nuo20.9 (NADH-ubiquinone oxidoreductase 20.9 kDa subunit) in Neurospora crassa [Q02854]

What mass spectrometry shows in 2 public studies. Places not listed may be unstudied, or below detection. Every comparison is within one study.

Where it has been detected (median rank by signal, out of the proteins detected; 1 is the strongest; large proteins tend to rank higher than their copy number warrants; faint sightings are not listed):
• cultured cells | #1000 of 3600 (1 study)
• conidia | #1200 of 3600 (1 study)
• mycelium | #1400 of 3600 (1 study)